## Pcsk9 (Proprotein convertase subtilisin/kexin type 9) in Mus musculus [Q80W65]

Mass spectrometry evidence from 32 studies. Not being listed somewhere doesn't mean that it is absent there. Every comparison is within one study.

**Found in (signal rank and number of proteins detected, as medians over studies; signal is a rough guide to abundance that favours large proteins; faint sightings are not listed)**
  amniotic fluid; rank 170 of 530 (1 study)
  hepatoma cells; rank 1200 of 8600 (1 study)
  ascites; rank 560 of 1500 (2 studies, 500 to 620)
  blood plasma; rank 580 of 1300 (4 studies, 310 to 740)
  pancreatic cancer cells; rank 1700 of 7100 (1 study)
  Hepa 1-6 cells; rank 2400 of 7800 (1 study)
  pancreatic islets; rank 3100 of 8400 (3 studies, 2600 to 3400)
  MIN6 cells; rank 3600 of 8300 (1 study)
  mIMCD3 cells; rank 3600 of 5400 (1 study)
  ML-1 cells; rank 4400 of 7100 (1 study)

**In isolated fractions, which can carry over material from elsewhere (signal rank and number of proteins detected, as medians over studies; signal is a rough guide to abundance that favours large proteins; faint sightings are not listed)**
  8661 pancreatic cancer cells, culture medium; rank 9 of 2600 (1 study)
  pancreatic cancer cell lines, culture medium; rank 14 of 650 (1 study)
  Renca cells, extracellular vesicles; rank 18 of 840 (1 study)
  reprogrammed hepatocytes, culture medium; rank 40 of 1700 (1 study)
  9091 pancreatic cancer cells, culture medium; rank 63 of 2700 (1 study)
  pancreatic cancer cells, culture medium; rank 67 of 2800 (1 study)
  primary hepatocytes, culture medium; rank 380 of 2900 (1 study)

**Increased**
  conditioned serum-free medium of differentiated C2C12 myotubes; insulin (10 nM, 6 h) vs untreated: 2.6-fold (n=5)
  EpCAM+ colonic epithelial cells sorted from distal colon of C57BL/6 mice; wild-type C. rodentium-attached cells (6 dpi) vs uninfected: 3.8-fold (n=3)
  EpCAM+ colonic epithelial cells sorted from distal colon of C57BL/6 mice; CRM12 C. rodentium-attached cells (6 dpi) vs uninfected: 3.2-fold (n=3)
  conditioned Opti-MEM medium (secretome) of doxycycline-induced Cas9 mouse embryonic fibroblasts; Dmxl1 and Dmxl2 double knockout vs control sgRNA: quantified only in Dmxl1/2 DKO (n=5)
  secretome of cultured mouse dermal fibroblasts; Fbn1 G234D/G234D homozygous mutant vs wild type: 2.6-fold (n=3)
  mouse Hepa1-6 hepatoma cells; 6-AN/Cys@ZIF-8 (24 h) vs untreated: 2.1-fold (n=4)
  mouse iKras pancreatic ductal adenocarcinoma cells; Kras G12D induction (doxycycline 24 h) vs uninduced: 4.2-fold (n=2)

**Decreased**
  secreted proteins in concentrated culture supernatant of mouse 9091 pancreatic cancer cells; trametinib plus nintedanib (3 days) vs untreated: 2.4-fold (n=3)
  secreted proteins in concentrated culture supernatant of mouse 9091 pancreatic cancer cells; trametinib plus nintedanib (7 days) vs untreated: 14-fold (n=3)
  amniotic fluid of mouse fetuses; day 17 vs day 15: 25-fold (n=3)
  amniotic fluid of mouse fetuses; day 17 vs day 11: 16-fold (n=3)
  small-protein-enriched blood plasma of male C57BL/6J mice; cold (5 °C) vs thermoneutral (30 °C), 3 weeks: 4.7-fold (n=8)
  mouse EPP2 pancreatic cancer cells with doxycycline-induced Cas9; Elp3 knockout vs control, both DMSO: 1.9-fold (n=5)
  mouse EPP2 pancreatic cancer cells with doxycycline-induced Cas9; Ctu1 knockout vs control, both with 50 nM rapamycin: 3.1-fold (n=5)
  mouse EPP2 pancreatic cancer cells with doxycycline-induced Cas9; Elp3 knockout vs control, both with 50 nM rapamycin: 3.1-fold (n=5)
  mouse EPP2 pancreatic cancer cells with doxycycline-induced Cas9; 50 nM rapamycin (40 h) vs DMSO in Ctu1 knockout cells: 3-fold (n=5)
  mouse EPP2 pancreatic cancer cells with doxycycline-induced Cas9; 50 nM rapamycin (40 h) vs DMSO in Elp3 knockout cells: 2.3-fold (n=5)
  primary hepatocytes isolated from mouse liver, cultured; Lrrc58 siRNA B vs scramble siRNA: 1.3-fold (n=5)
  mini-gut organoids grown from mouse Lgr5+ intestinal stem cells in Matrigel; differentiated enterocyte-like state (Wnt inhibition with IWP-2) vs crypt-like state (Wnt stimulation with CHIR99021): 2.1-fold (n=3)
  culture medium of mini-gut organoids grown from mouse Lgr5+ intestinal stem cells; differentiated enterocyte-like state (Wnt inhibition with IWP-2) vs crypt-like state (Wnt stimulation with CHIR99021): 1.9-fold (n=2)
  mini-gut organoids grown in Matrigel from mouse Lgr5+ intestinal stem cells; differentiated (Wnt inhibition, IWP-2) vs crypt-like (Wnt stimulation, CHIR99021): 2-fold (n=3)
  liver of mice; 2% cholesterol vs none, both Coasy ASO on CDAHFD: 4.1-fold (n=6)
  conditioned medium of cultured pancreatic cancer cells derived from KPCP mouse tumors; BB94 vs DMSO: 1.7-fold (n=3)